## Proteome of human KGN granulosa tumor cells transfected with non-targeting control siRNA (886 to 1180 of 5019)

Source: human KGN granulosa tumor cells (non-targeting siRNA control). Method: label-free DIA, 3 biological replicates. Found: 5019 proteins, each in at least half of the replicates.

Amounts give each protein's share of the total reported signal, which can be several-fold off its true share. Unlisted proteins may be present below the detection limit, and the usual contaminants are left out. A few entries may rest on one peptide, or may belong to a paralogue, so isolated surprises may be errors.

Rank	Gene	Protein id	Abundance (%)
886	CDV3	Q9UKY7	0.016
887	FADS2	O95864	0.016
888	EIF4E	P06730	0.016
889	SFXN3	Q9BWM7	0.016
890	SLC1A5	Q15758	0.016
891	PCMT1	P22061	0.016
892	ACBD3	Q9H3P7	0.016
893	HM13	Q8TCT9	0.016
894	CNP	P09543	0.016
895	ELOB	Q15370	0.016
896	SCCPDH	Q8NBX0	0.016
897	FDFT1	P37268	0.016
898	CDC37	Q16543	0.016
899	TRIM25	Q14258	0.016
900	MVD	P53602	0.016
901	OGDH	Q02218	0.016
902	HPCAL1	P37235	0.016
903	RECQL	P46063	0.016
904	PDCD6	O75340	0.016
905	PSMB9	P28065	0.016
906	DYNC1LI2	O43237	0.016
907	SH3GL1	Q99961	0.016
908	STX7	O15400	0.016
909	BTF3	P20290	0.016
910	STX12	Q86Y82	0.016
911	PAFAH1B2	P68402	0.016
912	CFL2	Q9Y281	0.016
913	CAAP1	Q9H8G2	0.015
914	PSMB8	P28062	0.015
915	PDCD5	O14737	0.015
916	SERPINB6	P35237	0.015
917	SNX12	Q9UMY4	0.015
918	ASNS	P08243	0.015
919	DECR1	Q16698	0.015
920	PSMC2	P35998	0.015
921	NUDC	Q9Y266	0.015
922	CHCHD3	Q9NX63	0.015
923	PFDN6	O15212	0.015
924	MRPL12	P52815	0.015
925	LRRFIP1	Q32MZ4	0.015
926	ACADM	P11310	0.015
927	VPS29	Q9UBQ0	0.015
928	EIF4B	P23588	0.015
929	RAI14	Q9P0K7	0.015
930	CERS2	Q96G23	0.015
931	SGTA	O43765	0.015
932	SSR3	Q9UNL2	0.015
933	UCHL3	P15374	0.015
934	AIFM1	O95831	0.015
935	UQCRC2	P22695	0.015
936	SH3GLB1	Q9Y371	0.015
937	HNRNPAB	Q99729	0.015
938	HNRNPF	P52597	0.015
939	SNX2	O60749	0.015
940	MPDU1	O75352	0.015
941	ADSS2	P30520	0.015
942	EPB41L2	O43491	0.015
943	PSMB7	Q99436	0.015
944	SARNP	P82979	0.015
945	NSDHL	Q15738	0.015
946	EIF3B	P55884	0.015
947	ATP6V1A	P38606	0.015
948	DUT	P33316	0.015
949	GSTM4	Q03013	0.015
950	SNRPD2	P62316	0.015
951	ADD1	P35611	0.015
952	GLTP	Q9NZD2	0.015
953	TMED7	Q9Y3B3	0.015
954	THY1	P04216	0.015
955	MTHFD1	P11586	0.015
956	RTCB	Q9Y3I0	0.015
957	TMED4	Q7Z7H5	0.015
958	UQCRC1	P31930	0.015
959	RPS29	P62273	0.015
960	TBCB	Q99426	0.015
961	ATP6V0D1	P61421	0.015
962	PAPSS2	O95340	0.015
963	PPA2	Q9H2U2	0.015
964	ACP1	P24666	0.015
965	DDX1	Q92499	0.015
966	VAPB	O95292	0.015
967	NPTN	Q9Y639	0.015
968	ENDOD1	O94919	0.015
969	MT1F	P04733	0.015
970	LMAN1	P49257	0.014
971	DAB2	P98082	0.014
972	PSMD13	Q9UNM6	0.014
973	TRIOBP	Q9H2D6	0.014
974	BAG2	O95816	0.014
975	RHOG	P84095	0.014
976	COX7C	P15954	0.014
977	ECI2	O75521	0.014
978	NUP93	Q8N1F7	0.014
979	NIBAN1	Q9BZQ8	0.014
980	MOGS	Q13724	0.014
981	AKR7A2	O43488	0.014
982	RUVBL2	Q9Y230	0.014
983	STRAP	Q9Y3F4	0.014
984	HADH	Q16836	0.014
985	CNBP	P62633	0.014
986	MCAM	P43121	0.014
987	PCYOX1L	Q8NBM8	0.014
988	SNU13	P55769	0.014
989	DPY30	Q9C005	0.014
990	TTLL12	Q14166	0.014
991	PSMD14	O00487	0.014
992	GOT1	P17174	0.014
993	NAPA	P54920	0.014
994	NDUFV2	P19404	0.014
995	SFXN1	Q9H9B4	0.014
996	COLGALT1	Q8NBJ5	0.014
997	SNRNP70	P08621	0.014
998	SPCS1	Q9Y6A9	0.014
999	UGP2	Q16851	0.014
1000	PPP1R12A	O14974	0.014
1001	GBP1	P32455	0.014
1002	ERP44	Q9BS26	0.014
1003	YKT6	O15498	0.014
1004	IVD	P26440	0.014
1005	NIPSNAP3A	Q9UFN0	0.014
1006	NCEH1	Q6PIU2	0.014
1007	RAB27B	O00194	0.014
1008	AP2M1	Q96CW1	0.014
1009	RAP1GDS1	P52306	0.014
1010	LIPA	P38571	0.014
1011	FABP5	Q01469	0.014
1012	FHL2	Q14192	0.014
1013	CAP2	P40123	0.014
1014	CPNE1	Q99829	0.014
1015	MAP1A	P78559	0.014
1016	CTNNA2	P26232	0.014
1017	MRPL57	Q9BQC6	0.014
1018	TMED2	Q15363	0.014
1019	COPZ1	P61923	0.014
1020	PPP1R14B	Q96C90	0.014
1021	SORBS2	O94875	0.014
1022	GLRX3	O76003	0.014
1023	PSMD3	O43242	0.014
1024	LONP1	P36776	0.014
1025	TP53I3	Q53FA7	0.013
1026	EDF1	O60869	0.013
1027	BCL2L13	Q9BXK5	0.013
1028	CZIB	Q9NWV4	0.013
1029	GCN1	Q92616	0.013
1030	DBN1	Q16643	0.013
1031	HNRNPA0	Q13151	0.013
1032	PARP1	P09874	0.013
1033	PDLIM2	Q96JY6	0.013
1034	DYNLRB1	Q9NP97	0.013
1035	CIRBP	Q14011	0.013
1036	PML	P29590	0.013
1037	THRAP3	Q9Y2W1	0.013
1038	PRMT1	Q99873	0.013
1039	AIMP1	Q12904	0.013
1040	OAT	P04181	0.013
1041	SEC24C	P53992	0.013
1042	FBL	P22087	0.013
1043	SLIRP	Q9GZT3	0.013
1044	UQCRB	P14927	0.013
1045	SRSF11	Q05519	0.013
1046	PSMC1	P62191	0.013
1047	HINT2	Q9BX68	0.013
1048	LRPPRC	P42704	0.013
1049	ENO2	P09104	0.013
1050	DNASE2	O00115	0.013
1051	EIF3L	Q9Y262	0.013
1052	SCD	O00767	0.013
1053	RAB1B	Q9H0U4	0.013
1054	PACSIN2	Q9UNF0	0.013
1055	LUC7L2	Q9Y383	0.013
1056	EEF1A2	Q05639	0.013
1057	SLC25A24	Q6NUK1	0.013
1058	AIMP2	Q13155	0.013
1059	FAM3C	Q92520	0.013
1060	PSMC3	P17980	0.013
1061	ATP1B1	P05026	0.013
1062	ARMT1	Q9H993	0.013
1063	PSMD8	P48556	0.013
1064	SMAD3	P84022	0.013
1065	SF3B2	Q13435	0.013
1066	TNPO1	Q92973	0.013
1067	RTRAF	Q9Y224	0.013
1068	TSN	Q15631	0.013
1069	ACAA2	P42765	0.013
1070	AK4	P27144	0.013
1071	EIF3D	O15371	0.013
1072	CSNK2B	P67870	0.013
1073	LMNB2	Q03252	0.013
1074	ENSA	O43768	0.013
1075	FLOT1	O75955	0.013
1076	PRAF2	O60831	0.013
1077	EIF3H	O15372	0.013
1078	GFPT1	Q06210	0.013
1079	ARL6IP1	Q15041	0.013
1080	DCTN1	Q14203	0.013
1081	UAP1	Q16222	0.013
1082	TMEM263	Q8WUH6	0.013
1083	UBE2K	P61086	0.013
1084	LRPAP1	P30533	0.013
1085	AP3B1	O00203	0.013
1086	PPP3CA	Q08209	0.013
1087	JPT2	Q9H910	0.013
1088	CRK	P46108	0.013
1089	TMX1	Q9H3N1	0.013
1090	METAP2	P50579	0.013
1091	FKBP4	Q02790	0.013
1092	DAP	P51397	0.013
1093	DHRS4	Q9BTZ2	0.012
1094	CAPG	P40121	0.012
1095	RAB5A	P20339	0.012
1096	ERAP2	Q6P179	0.012
1097	PAFAH1B1	P43034	0.012
1098	SNX1	Q13596	0.012
1099	KARS1	Q15046	0.012
1100	OXSR1	O95747	0.012
1101	PITPNB	P48739	0.012
1102	ERLIN1	O75477	0.012
1103	ALDH18A1	P54886	0.012
1104	MRPL43	Q8N983	0.012
1105	SPCS2	Q15005	0.012
1106	ARHGEF1	Q92888	0.012
1107	MICOS10	Q5TGZ0	0.012
1108	HARS1	P12081	0.012
1109	ADGRE5	P48960	0.012
1110	APOL2	Q9BQE5	0.012
1111	CASP1	P29466	0.012
1112	GSDME	O60443	0.012
1113	U2AF1	Q01081	0.012
1114	FLII	Q13045	0.012
1115	AIP	O00170	0.012
1116	TRMT112	Q9UI30	0.012
1117	API5	Q9BZZ5	0.012
1118	MAT2B	Q9NZL9	0.012
1119	DGKA	P23743	0.012
1120	GMFB	P60983	0.012
1121	STAU1	O95793	0.012
1122	TNS3	Q68CZ2	0.012
1123	KLC1	Q07866	0.012
1124	CYFIP1	Q7L576	0.012
1125	TNS1	Q9HBL0	0.012
1126	QARS1	P47897	0.012
1127	HEXA	P06865	0.012
1128	CHMP4B	Q9H444	0.012
1129	INF2	Q27J81	0.012
1130	RAB21	Q9UL25	0.012
1131	IGF2R	P11717	0.012
1132	CRTAP	O75718	0.012
1133	DYNC1LI1	Q9Y6G9	0.012
1134	M6PR	P20645	0.012
1135	HNRNPUL1	Q9BUJ2	0.012
1136	YIPF5	Q969M3	0.012
1137	MOB1B	Q7L9L4	0.012
1138	IFI35	P80217	0.012
1139	EEA1	Q15075	0.012
1140	KDELR2	P33947	0.012
1141	PALM2AKAP2	Q9Y2D5	0.012
1142	GORASP2	Q9H8Y8	0.012
1143	NEXN	Q0ZGT2	0.012
1144	PLOD3	O60568	0.012
1145	GATD3	P0DPI2	0.012
1146	DDB1	Q16531	0.012
1147	SRP68	Q9UHB9	0.012
1148	TOLLIP	Q9H0E2	0.012
1149	CRYZ	Q08257	0.012
1150	DYNLT3	P51808	0.012
1151	GYG1	P46976	0.012
1152	OAS2	P29728	0.012
1153	CPNE3	O75131	0.012
1154	SEC61G	P60059	0.012
1155	RAB31	Q13636	0.012
1156	NDUFS1	P28331	0.012
1157	GPX4	P36969	0.012
1158	EIF5B	O60841	0.012
1159	NDUFS3	O75489	0.012
1160	KRT7	P08729	0.012
1161	RAB23	Q9ULC3	0.012
1162	DPP3	Q9NY33	0.012
1163	APEH	P13798	0.012
1164	RAD23A	P54725	0.012
1165	GSTT2B	P0CG30	0.012
1166	MOV10	Q9HCE1	0.012
1167	MTHFD2	P13995	0.012
1168	CDC42EP1	Q00587	0.011
1169	DNAJB6	O75190	0.011
1170	SNRPF	P62306	0.011
1171	CKAP5	Q14008	0.011
1172	SUMO1	P63165	0.011
1173	NCSTN	Q92542	0.011
1174	FARSA	Q9Y285	0.011
1175	RAB35	Q15286	0.011
1176	KPNA6	O60684	0.011
1177	UBAP2L	Q14157	0.011
1178	LAMC1	P11047	0.011
1179	SLC25A1	P53007	0.011
1180	BZW1	Q7L1Q6	0.011